Cuticle collagen 8 (col-8) in Caenorhabditis elegans

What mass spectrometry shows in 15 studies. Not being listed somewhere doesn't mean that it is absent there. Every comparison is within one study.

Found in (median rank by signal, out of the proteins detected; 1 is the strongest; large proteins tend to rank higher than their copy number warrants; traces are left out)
- adult worm; #92 of 1900 (1 study)
- whole organism; #1200 of 4500 (5 studies, 240 to 2700)
- whole body; #2100 of 5100 (5 studies, 99 to 2500)
- whole animal; #3100 of 5000 (3 studies, 2800 to 4100)

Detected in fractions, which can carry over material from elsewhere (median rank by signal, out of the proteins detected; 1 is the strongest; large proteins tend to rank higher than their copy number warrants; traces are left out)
- whole animal, insoluble fraction; #420 of 3900 (1 study)
- whole animal, polysomes; #780 of 2900 (1 study)

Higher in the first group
- adult day 10 vs adult day 1 — single whole adult Caenorhabditis elegans worms — 6.8-fold (n=10)
- adult day 5 vs adult day 1 — single whole adult Caenorhabditis elegans worms — 5.2-fold (n=11)
- mobility class C vs mobility class A — single whole aged Caenorhabditis elegans worms — 1.8-fold (n=10)
- mobility class C vs mobility class B — single whole aged Caenorhabditis elegans worms — 1.6-fold (n=10)
- day 5 vs day 1 of adulthood, wild type — whole adult C. elegans worms — 2.4-fold (n=4)
- day 15 vs day 1 of adulthood, wild type — whole adult C. elegans worms — 3.2-fold (n=4)

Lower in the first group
- vhl-1(ok161) mutant vs wild type — young adult Caenorhabditis elegans worms — 4.2-fold (n=3)
- metformin (100 mM) vs untreated, in wild-type worms — whole wild-type Caenorhabditis elegans worms grown on E. coli — 2.1-fold (n=3)